== NTN4 protein (NTN4), Bos taurus ==

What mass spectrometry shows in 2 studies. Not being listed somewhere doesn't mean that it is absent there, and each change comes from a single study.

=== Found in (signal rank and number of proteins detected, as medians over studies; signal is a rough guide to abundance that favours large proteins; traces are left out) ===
  myoblasts — #1600 of 4800 (1 study)
  granulosa cells — #2600 of 4100 (1 study)

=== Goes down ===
  conventional differentiation medium vs undifferentiated myoblasts in myoblast medium [primary bovine myoblast lines derived from skeletal muscle and expanded in culture]: 1.6-fold (n=2)